# JAL22 – Jacalin-related lectin 22, Arabidopsis thaliana [O80950]

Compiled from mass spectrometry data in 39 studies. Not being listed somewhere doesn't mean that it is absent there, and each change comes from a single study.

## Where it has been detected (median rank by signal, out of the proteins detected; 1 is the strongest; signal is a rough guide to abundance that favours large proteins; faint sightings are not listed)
root — #330 of 4800 (7 studies, 41 to 2100)
seedling — #740 of 3800 (19 studies, middle half 420 to 1200)
shoot — #1200 of 4400 (5 studies, 480 to 2000)
whole plant — #1400 of 4800 (4 studies, 340 to 2400)
seed — #890 of 1400 (1 study)
leaf — #1400 of 2400 (2 studies, 610 to 2100)
rosette — #2000 of 4600 (2 studies, 1600 to 2500)

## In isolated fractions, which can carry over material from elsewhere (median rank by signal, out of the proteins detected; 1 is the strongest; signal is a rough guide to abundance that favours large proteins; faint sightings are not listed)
hypocotyl, cytosol — #46 of 2900 (1 study)
cotyledon, soluble fraction — #160 of 1800 (1 study)
root, plasma membrane — #760 of 4800 (1 study)

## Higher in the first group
chromatin-enriched fraction of 5-day-old etiolated Arabidopsis thaliana Col-0 seedling shoots; low phosphate with jasmonic acid vs control medium: 8x (n=3)
chromatin-enriched fraction of 5-day-old etiolated Arabidopsis thaliana al6 mutant seedling shoots; jasmonic acid vs control medium: 10x (n=3)
rosettes of Arabidopsis thaliana Col-0 plants grown in 12 h light/12 h dark; 60 min twilight vs 0 min twilight in wild type: 2.2x (n=4)
rosettes of Arabidopsis thaliana Col-0 plants grown in 12 h light/12 h dark; 90 min twilight vs 0 min twilight in wild type: 2.7x (n=4)
seeds of Arabidopsis thaliana Col-0; 72 h vs 48 h after imbibition: 6.5x (n=3)
whole seedlings of Arabidopsis thaliana Col-0 grown 3 days in the dark; 12 h white light vs 0 h (etiolated): 1.6x (n=3)
whole seedlings of Arabidopsis thaliana Col-0 grown 3 days in the dark; 24 h white light vs 0 h (etiolated): 2x (n=3)
whole seedlings of Arabidopsis thaliana Col-0 grown 3 days in the dark; 48 h white light vs 0 h (etiolated): 1.7x (n=3)
whole seedlings of Arabidopsis thaliana Col-0 grown 3 days in the dark; 72 h white light vs 0 h (etiolated): 1.7x (n=3)
whole seedlings of Arabidopsis thaliana Col-0 grown 3 days in the dark; 96 h white light vs 0 h (etiolated): 1.7x (n=3)
12-day-old Arabidopsis thaliana seedlings; snap33-1 mutant vs wild type: 1.8x (n=3)
6-day-old Arabidopsis thaliana Col-0 seedlings; lincomycin vs untreated, in Col-0: 2.1x (n=3)
6-day-old Arabidopsis thaliana gun1-102 mutant seedlings; lincomycin vs untreated, in gun1-102 mutant: 2.3x (n=3)
shoots of 14-day-old Arabidopsis thaliana seedlings grown on MS Gelzan plates; proUBQ10::sfGFP-MfnG (OMY-producing) vs wild type: 2.1x (n=3)

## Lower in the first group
roots of 14-day-old Arabidopsis thaliana seedlings grown on MS Gelzan plates; proUBQ10::sfGFP-MfnG (OMY-producing) vs wild type: 2.7x (n=3)
rosettes of Arabidopsis thaliana Col-0 plants grown in 12 h light/12 h dark; lhy cca1 mutant vs wild type, both at 15 min twilight: 2.7x (n=4)
rosettes of Arabidopsis thaliana Col-0 plants grown in 12 h light/12 h dark; lhy cca1 mutant vs wild type, both at 60 min twilight: 2.6x (n=4)
rosettes of Arabidopsis thaliana Col-0 plants grown in 12 h light/12 h dark; lhy cca1 mutant vs wild type, both at 90 min twilight: 2.5x (n=4)
Arabidopsis thaliana Col-0 plants; carbon starvation vs control with carbon: 1.7x (n=4)